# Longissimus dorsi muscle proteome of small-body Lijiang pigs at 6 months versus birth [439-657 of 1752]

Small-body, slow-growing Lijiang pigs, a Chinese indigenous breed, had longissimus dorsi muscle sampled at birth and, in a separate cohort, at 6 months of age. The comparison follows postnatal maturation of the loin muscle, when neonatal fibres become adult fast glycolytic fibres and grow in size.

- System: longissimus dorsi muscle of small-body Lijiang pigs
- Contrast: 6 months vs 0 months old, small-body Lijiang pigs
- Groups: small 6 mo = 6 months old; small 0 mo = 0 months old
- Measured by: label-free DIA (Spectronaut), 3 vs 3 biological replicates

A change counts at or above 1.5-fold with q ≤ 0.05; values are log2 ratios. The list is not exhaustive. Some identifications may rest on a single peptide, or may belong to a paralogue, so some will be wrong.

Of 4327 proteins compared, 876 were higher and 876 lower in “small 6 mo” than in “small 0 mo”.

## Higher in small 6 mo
- dual specificity phosphatase 29 (DUSP29) — +1.8, 3/3 agree, q=0.003
- bleomycin hydrolase (BLMH) — +1.8, 3/3 agree, q=0.0003
- alpha kinase 3 (ALPK3) — +1.8, 3/3 agree, q=0.0009
- thioredoxin like 4A (TXNL4A) — +1.7, 3/3 agree, q=0.0006
- ENSSSCP00000029922.3 — +1.7, 3/3 agree, q=0.002
- Macrophage migration inhibitory factor (MIF) — +1.7, 3/3 agree, q=0.0003
- myosin VI (MYO6) — +1.7, 3/3 agree, q=0.0003
- Parkinsonism associated deglycase (PARK7) — +1.7, 3/3 agree, q=0.0002
- homer scaffold protein 1 (HOMER1) — +1.7, 3/3 agree, q=0.0005
- ENSSSCP00000009234.3 — +1.7, 3/3 agree, q=0.0008
- ENSSSCP00000010514.2 — +1.7, 3/3 agree, q=0.0003
- coiled-coil domain containing 25 (CCDC25) — +1.7, 3/3 agree, q=0.0003
- DDHD domain containing 2 (DDHD2) — +1.7, 3/3 agree, q=0.0003
- vasorin (VASN) — +1.7, 3/3 agree, q=0.0002
- DnaJ heat shock protein family (Hsp40) member B2 (DNAJB2) — +1.7, 3/3 agree, q=0.0008
- ENSSSCP00000079934.1 — +1.7, 3/3 agree, q=0.0002
- coiled-coil domain containing 88C (CCDC88C) — +1.7, 3/3 agree, q=0.0002
- SET and MYND domain containing 1 (SMYD1) — +1.7, 3/3 agree, q=0.0001
- glutamate-cysteine ligase modifier subunit (GCLM) — +1.7, 3/3 agree, q=0.0002
- coiled-coil domain containing 124 (CCDC124) — +1.7, 3/3 agree, q=0.0001
- ENSSSCP00000051480.1 — +1.7, 3/3 agree, q=0.001
- coiled-coil domain containing 87 (CCDC87) — +1.7, 3/3 agree, q=0.0003
- NIMA related kinase 7 (NEK7) — +1.7, 3/3 agree, q=0.0006
- pyruvate dehydrogenase kinase 4 (PDK4) — +1.7, 2/2 agree, q=0.004
- methyltransferase like 7A (ENSSSCP00000039420.2) — +1.7, 3/3 agree, q=0.003
- ENSSSCP00000003044.3 — +1.7, 3/3 agree, q=0.004
- MRT4 homolog, ribosome maturation factor (MRTO4) — +1.7, 2/2 agree, q=0.001
- cutA divalent cation tolerance homolog (CUTA) — +1.7, 3/3 agree, q=0.002
- protein-L-isoaspartate (D-aspartate) O-methyltransferase (PCMT1) — +1.7, 3/3 agree, q=0.0004
- reticulophagy regulator 1 (RETREG1) — +1.7, 3/3 agree, q=0.02
- adenylate cyclase 9 (ADCY9) — +1.7, 2/2 agree, q=0.02
- RNA 3'-terminal phosphate cyclase (RTCA) — +1.6, 3/3 agree, q=0.0003
- R3H domain containing 2 (R3HDM2) — +1.6, 3/3 agree, q=0.0002
- protein phosphatase 1 regulatory subunit 3A (PPP1R3A) — +1.6, 3/3 agree, q=0.0003
- hydroxysteroid 17-beta dehydrogenase 12 (HSD17B12) — +1.6, 3/3 agree, q=0.001
- adenylosuccinate lyase (ADSL) — +1.6, 3/3 agree, q=0.0002
- ribokinase (RBKS) — +1.6, 3/3 agree, q=0.007
- coronin 6 (CORO6) — +1.6, 3/3 agree, q=0.0001
- ATPase Na+/K+ transporting subunit alpha 1 (ATP1A1) — +1.6, 3/3 agree, q=0.0006
- SHOC2 leucine rich repeat scaffold protein (SHOC2) — +1.6, 3/3 agree, q=0.002
- ENSSSCP00000047683.2 — +1.6, 3/3 agree, q=0.007
- regulator of chromosome condensation 2 (RCC2) — +1.6, 2/2 agree, q=0.001
- acidic residue methyltransferase 1 (ARMT1) — +1.6, 3/3 agree, q=0.001
- Glutathione S-transferase omega-1 (GSTO1) — +1.6, 3/3 agree, q=0.0004
- ubiquitin like 5 (UBL5) — +1.6, 3/3 agree, q=0.0002
- synaptopodin 2 (SYNPO2) — +1.6, 3/3 agree, q=0.001
- ubiquitin C-terminal hydrolase L3 (UCHL3) — +1.6, 3/3 agree, q=0.0002
- mitogen-activated protein kinase kinase 6 (MAP2K6) — +1.6, 3/3 agree, q=0.002
- proteasome 20S subunit beta 2 (PSMB2) — +1.6, 3/3 agree, q=0.0005
- ENSSSCP00000026195.4 — +1.6, 3/3 agree, q=0.002
- ENSSSCP00000009586.3 — +1.6, 3/3 agree, q=0.0002
- hedgehog acyltransferase like (HHATL) — +1.6, 3/3 agree, q=0.0002
- ENSSSCP00000010712.5 — +1.6, 3/3 agree, q=0.04
- ubiquitin recognition factor in ER associated degradation 1 (UFD1) — +1.6, 3/3 agree, q=0.0002
- inositol polyphosphate phosphatase like 1 (INPPL1) — +1.6, 3/3 agree, q=0.0003
- ENSSSCP00000032339.1 — +1.6, 3/3 agree, q=0.0004
- ISG15 ubiquitin like modifier (ISG15) — +1.6, 2/2 agree, q=0.02
- 2'-5'-oligoadenylate synthetase 2 (OAS2) — +1.6, 2/2 agree, q=0.01
- NPL4 homolog, ubiquitin recognition factor (NPLOC4) — +1.6, 3/3 agree, q=0.0002
- ENSSSCP00000022701.4 — +1.6, 3/3 agree, q=0.002
- cullin associated and neddylation dissociated 2 (putative) (CAND2) — +1.6, 3/3 agree, q=0.0005
- LanC like 1 (LANCL1) — +1.6, 3/3 agree, q=0.0002
- mediator of cell motility 1 (MEMO1) — +1.6, 3/3 agree, q=0.0008
- aspartate beta-hydroxylase (ASPH) — +1.6, 3/3 agree, q=0.001
- Obg like ATPase 1 (OLA1) — +1.6, 3/3 agree, q=0.0002
- thioredoxin like 1 (TXNL1) — +1.6, 3/3 agree, q=0.0002
- calmodulin 2 (CALM2) — +1.5, 3/3 agree, q=0.001
- ENSSSCP00000036172.2 — +1.5, 3/3 agree, q=0.0002
- protein phosphatase 1 regulatory subunit 27 (PPP1R27) — +1.5, 3/3 agree, q=0.002
- argininosuccinate lyase (ASL) — +1.5, 3/3 agree, q=0.002
- proline rich coiled-coil 2A (PRRC2A) — +1.5, 2/2 agree, q=0.04
- carnosine synthase 1 (CARNS1) — +1.5, 3/3 agree, q=0.009
- PDZ and LIM domain 5 (PDLIM5) — +1.5, 3/3 agree, q=0.0009
- FERM domain containing 3 (FRMD3) — +1.5, 3/3 agree, q=0.001
- myotubularin 1 (MTM1) — +1.5, 3/3 agree, q=0.0003
- phospholipid phosphatase 7 (inactive) (PLPP7) — +1.5, 3/3 agree, q=0.005
- junctophilin 3 (ENSSSCP00000002865.4) — +1.5, 3/3 agree, q=0.0002
- glycerophosphocholine phosphodiesterase 1 (GPCPD1) — +1.5, 3/3 agree, q=0.0007
- fat storage inducing transmembrane protein 1 (FITM1) — +1.5, 3/3 agree, q=0.0005
- coagulation factor IX (F9) — +1.5, 3/3 agree, q=0.002
- eukaryotic translation elongation factor 1 alpha 2 (EEF1A2) — +1.5, 3/3 agree, q=0.0004
- ENSSSCP00000016605.4 — +1.5, 3/3 agree, q=0.0009
- tropomodulin 1 (TMOD1) — +1.5, 3/3 agree, q=0.0002
- myosin heavy chain 13 (MYH13) — +1.5, 3/3 agree, q=0.0003
- NK2 homeobox 8 (NKX2-8) — +1.5, 3/3 agree, q=0.01
- ubiquitin conjugating enzyme E2 R2 (UBE2R2) — +1.5, 3/3 agree, q=0.002
- Heat shock 70 kDa protein 1B (HSPA1B) — +1.5, 3/3 agree, q=0.001
- reticulon 2 (RTN2) — +1.5, 3/3 agree, q=0.0005
- APAF1 interacting protein (APIP) — +1.5, 3/3 agree, q=0.0002
- protein phosphatase 1 regulatory subunit 3D (PPP1R3D) — +1.5, 3/3 agree, q=0.002
- mannosidase alpha class 2A member 2 (MAN2A2) — +1.5, 3/3 agree, q=0.001
- albumin (ALB) — +1.5, 3/3 agree, q=0.003
- coenzyme Q10A (COQ10A) — +1.5, 3/3 agree, q=0.0003
- calcium voltage-gated channel subunit alpha1 S (CACNA1S) — +1.5, 3/3 agree, q=0.0002
- prenylcysteine oxidase 1 (PCYOX1) — +1.5, 3/3 agree, q=0.002
- Nicotinamide phosphoribosyltransferase (NAMPT) — +1.5, 3/3 agree, q=0.0005
- S-formylglutathione hydrolase (ESD) — +1.5, 3/3 agree, q=0.0002
- derlin 1 (DERL1) — +1.5, 3/3 agree, q=0.0006
- centrosomal protein 290 (CEP290) — +1.5, 3/3 agree, q=0.001
- actin alpha cardiac muscle 1 (ACTC1) — +1.5, 3/3 agree, q=0.0003
- G protein-coupled receptor class C group 5 member C (GPRC5C) — +1.5, 2/2 agree, q=0.01
- ALG3 alpha-1,3- mannosyltransferase (ALG3) — +1.5, 2/2 agree, q=0.01
- Myosin regulatory light chain 2, atrial isoform (MYL7) — +1.5, 3/3 agree, q=0.004
- lipase maturation factor 1 (LMF1) — +1.5, 3/3 agree, q=0.002
- methionyl aminopeptidase 1 (METAP1) — +1.5, 3/3 agree, q=0.002
- calcium voltage-gated channel auxiliary subunit beta 1 (CACNB1) — +1.4, 3/3 agree, q=0.0003
- CD59 glycoprotein (CD59) — +1.4, 3/3 agree, q=0.02
- lipin 1 (LPIN1) — +1.4, 3/3 agree, q=0.006
- ubiquitin protein ligase E3 component n-recognin 3 (UBR3) — +1.4, 3/3 agree, q=0.0006
- calcium/calmodulin dependent protein kinase II delta (CAMK2D) — +1.4, 3/3 agree, q=0.0008

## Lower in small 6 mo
- melanoma cell adhesion molecule (MCAM) — -1.4, 3/3 agree, q=0.0003
- S100 calcium binding protein A10 (S100A10) — -1.4, 3/3 agree, q=0.003
- dicarbonyl and L-xylulose reductase (DCXR) — -1.4, 3/3 agree, q=0.02
- mitochondrial ribosomal protein L11 (MRPL11) — -1.4, 3/3 agree, q=0.0008
- heterochromatin protein 1 binding protein 3 (HP1BP3) — -1.4, 3/3 agree, q=0.005
- mediator complex subunit 18 (MED18) — -1.4, 2/2 agree, q=0.03
- mitochondrial fission factor (MFF) — -1.4, 3/3 agree, q=0.002
- laeverin (LVRN) — -1.4, 3/3 agree, q=0.002
- ENSSSCP00000058688.3 — -1.4, 2/2 agree, q=0.002
- peripherin (PRPH) — -1.4, 3/3 agree, q=0.0004
- tubulin alpha 1a (TUBA1A) — -1.4, 3/3 agree, q=0.0004
- ENSSSCP00000006060.5 — -1.4, 3/3 agree, q=0.002
- DnaJ heat shock protein family (Hsp40) member A4 (DNAJA4) — -1.4, 3/3 agree, q=0.002
- nudix hydrolase 19 (NUDT19) — -1.4, 2/2 agree, q=0.002
- small nuclear ribonucleoprotein polypeptide G (SNRPG) — -1.4, 3/3 agree, q=0.0004
- paralemmin (PALM) — -1.4, 3/3 agree, q=0.008
- H2A.Z variant histone 2 (H2AZ2) — -1.4, 3/3 agree, q=0.001
- ADP ribosylation factor 4 (ARF4) — -1.4, 3/3 agree, q=0.001
- Cytochrome c oxidase subunit 3 (MT-CO3) — -1.4, 3/3 agree, q=0.04
- serine hydroxymethyltransferase 1 (SHMT1) — -1.4, 3/3 agree, q=0.002
- interleukin enhancer binding factor 2 (ILF2) — -1.4, 3/3 agree, q=0.0003
- biglycan (BGN) — -1.4, 3/3 agree, q=0.004
- ERH mRNA splicing and mitosis factor (ERH) — -1.4, 3/3 agree, q=0.0003
- acyl-CoA dehydrogenase short/branched chain (ACADSB) — -1.4, 3/3 agree, q=0.006
- ENSSSCP00000071117.2 — -1.3, 3/3 agree, q=0.008
- splicing factor 3b subunit 5 (SF3B5) — -1.3, 2/2 agree, q=0.01
- zinc finger protein 207 (ZNF207) — -1.3, 3/3 agree, q=0.004
- DNA-directed RNA polymerase II subunit RPB9 (POLR2I) — -1.3, 3/3 agree, q=0.004
- dimethylarginine dimethylaminohydrolase 2 (DDAH2) — -1.3, 3/3 agree, q=0.001
- transcription elongation factor A3 (TCEA3) — -1.3, 3/3 agree, q=0.05
- ring finger protein 1 (RING1) — -1.3, 3/3 agree, q=0.002
- transmembrane BAX inhibitor motif containing 1 (ENSSSCP00000067613.1) — -1.3, 3/3 agree, q=0.006
- endonuclease G (ENDOG) — -1.3, 3/3 agree, q=0.002
- lysyl oxidase (LOX) — -1.3, 2/2 agree, q=0.03
- ENSSSCP00000036365.1 — -1.3, 3/3 agree, q=0.005
- collagen type VI alpha 3 chain (COL6A3) — -1.3, 3/3 agree, q=0.003
- ENSSSCP00000011058.3 — -1.3, 3/3 agree, q=0.009
- NOP58 ribonucleoprotein (NOP58) — -1.3, 3/3 agree, q=0.001
- tyrosine 3-monooxygenase/tryptophan 5-monooxygenase activation protein eta (YWHAH) — -1.3, 3/3 agree, q=0.0003
- ENSSSCP00000042683.1 — -1.3, 3/3 agree, q=0.002
- ribonucleoprotein, PTB binding 1 (RAVER1) — -1.3, 2/2 agree, q=0.005
- Heme-binding protein 1 (HEBP1) — -1.3, 3/3 agree, q=0.002
- 2,4-dienoyl-CoA reductase 1 (DECR1) — -1.3, 3/3 agree, q=0.0005
- nuclear factor I B (NFIB) — -1.3, 3/3 agree, q=0.0006
- mitochondrial ribosomal protein L17 (MRPL17) — -1.3, 3/3 agree, q=0.02
- tenascin XB (TNXB) — -1.3, 3/3 agree, q=0.001
- spliceosome associated factor 3, U4/U6 recycling protein (SART3) — -1.3, 3/3 agree, q=0.01
- BCL2 associated transcription factor 1 (BCLAF1) — -1.3, 3/3 agree, q=0.001
- FKBP prolyl isomerase 7 (FKBP7) — -1.3, 3/3 agree, q=0.03
- carbamoyl-phosphate synthetase 2, aspartate transcarbamylase, and dihydroorotase (CAD) — -1.3, 2/2 agree, q=0.04
- mitochondrial pyruvate carrier 2 (MPC2) — -1.3, 3/3 agree, q=0.0006
- PYM homolog 1, exon junction complex associated factor (PYM1) — -1.3, 3/3 agree, q=0.005
- cleavage stimulation factor subunit 3 (CSTF3) — -1.3, 3/3 agree, q=0.002
- H1.3 linker histone, cluster member (H1-3) — -1.3, 3/3 agree, q=0.02
- pentatricopeptide repeat domain 3 (PTCD3) — -1.3, 3/3 agree, q=0.004
- thioredoxin reductase 2 (TXNRD2) — -1.3, 3/3 agree, q=0.002
- interferon regulatory factor 2 binding protein 2 (IRF2BP2) — -1.3, 3/3 agree, q=0.0008
- ENSSSCP00000073828.2 — -1.3, 3/3 agree, q=0.0008
- phospholipase D family member 3 (PLD3) — -1.3, 3/3 agree, q=0.0008
- nuclear factor I C (NFIC) — -1.3, 3/3 agree, q=0.02
- nipsnap homolog 3A (ENSSSCP00000057134.1) — -1.3, 3/3 agree, q=0.004
- cytochrome c oxidase subunit 4I2 (COX4I2) — -1.3, 2/2 agree, q=0.04
- nectin cell adhesion molecule 2 (ENSSSCP00000003345.2) — -1.2, 3/3 agree, q=0.007
- coronin 1C (CORO1C) — -1.2, 3/3 agree, q=0.001
- translocase of inner mitochondrial membrane 44 (TIMM44) — -1.2, 3/3 agree, q=0.0006
- TATA element modulatory factor 1 (TMF1) — -1.2, 2/2 agree, q=0.01
- collagen type XI alpha 1 chain (COL11A1) — -1.2, 2/2 agree, q=0.02
- G protein subunit gamma 2 (ENSSSCP00000070684.1) — -1.2, 2/2 agree, q=0.007
- Vimentin (VIM) — -1.2, 3/3 agree, q=0.001
- small nuclear ribonucleoprotein D1 polypeptide (SNRPD1) — -1.2, 3/3 agree, q=0.0005
- FUS RNA binding protein (FUS) — -1.2, 3/3 agree, q=0.006
- sperm associated antigen 8 (SPAG8) — -1.2, 3/3 agree, q=0.004
- cytochrome c oxidase subunit 7A2 like (COX7A2L) — -1.2, 3/3 agree, q=0.002
- enoyl-CoA hydratase, short chain 1 (ECHS1) — -1.2, 3/3 agree, q=0.0005
- translocase of inner mitochondrial membrane 10B (TIMM10B) — -1.2, 3/3 agree, q=0.004
- RBMX like 1 (ENSSSCP00000030653.3) — -1.2, 3/3 agree, q=0.001
- internexin neuronal intermediate filament protein alpha (INA) — -1.2, 3/3 agree, q=0.009
- dihydrolipoamide branched chain transacylase E2 (DBT) — -1.2, 3/3 agree, q=0.001
- SUMO1 activating enzyme subunit 1 (SAE1) — -1.2, 3/3 agree, q=0.0009
- splicing factor 3a subunit 1 (SF3A1) — -1.2, 3/3 agree, q=0.002
- nuclear transcription factor Y subunit gamma (NFYC) — -1.2, 2/2 agree, q=0.002
- tripartite motif containing 28 (TRIM28) — -1.2, 3/3 agree, q=0.0007
- nidogen 2 (NID2) — -1.2, 3/3 agree, q=0.001
- periaxin (PRX) — -1.2, 3/3 agree, q=0.02
- aminoadipate-semialdehyde synthase (AASS) — -1.2, 2/2 agree, q=0.03
- Membrane-associated progesterone receptor component 1 (PGRMC1) — -1.2, 3/3 agree, q=0.001
- matrix remodeling associated 7 (ENSSSCP00000076484.1) — -1.2, 3/3 agree, q=0.007
- heteroous nuclear ribonucleoprotein A1 (HNRNPA1) — -1.2, 3/3 agree, q=0.002
- peptidase, mitochondrial processing subunit alpha (PMPCA) — -1.2, 3/3 agree, q=0.0009
- small nuclear ribonucleoprotein polypeptide F (SNRPF) — -1.2, 3/3 agree, q=0.002
- SWI/SNF related, matrix associated, actin dependent regulator of chromatin, subfamily a, member 4 (SMARCA4) — -1.2, 3/3 agree, q=0.02
- ENSSSCP00000017179.4 — -1.2, 3/3 agree, q=0.007
- neurocalcin delta (NCALD) — -1.2, 3/3 agree, q=0.03
- acidic nuclear phosphoprotein 32 family member B (ANP32B) — -1.2, 3/3 agree, q=0.02
- adducin 1 (ADD1) — -1.2, 3/3 agree, q=0.006
- translocase of outer mitochondrial membrane 22 (TOMM22) — -1.2, 3/3 agree, q=0.0005
- mitochondrial ribosomal protein L22 (MRPL22) — -1.2, 2/2 agree, q=0.006
- ENSSSCP00000019055.4 — -1.2, 3/3 agree, q=0.004
- collagen type VI alpha 1 chain (COL6A1) — -1.2, 3/3 agree, q=0.006
- striatin 4 (STRN4) — -1.2, 3/3 agree, q=0.01
- laminin subunit alpha 4 (LAMA4) — -1.2, 3/3 agree, q=0.001
- myocyte enhancer factor 2D (MEF2D) — -1.2, 3/3 agree, q=0.001
- proline rich mitotic checkpoint control factor (PRCC) — -1.2, 2/2 agree, q=0.03
- poly(A) binding protein cytoplasmic 1 (PABPC1) — -1.2, 3/3 agree, q=0.0007
- mitochondrial ribosomal protein L16 (MRPL16) — -1.2, 3/3 agree, q=0.02
- peptidylprolyl isomerase F (PPIF) — -1.2, 3/3 agree, q=0.003
- carnitine palmitoyltransferase 1B (CPT1B) — -1.2, 3/3 agree, q=0.001
- mortality factor 4 like 1 (ENSSSCP00000001932.2) — -1.2, 3/3 agree, q=0.002
- exosome component 1 (EXOSC1) — -1.2, 2/2 agree, q=0.04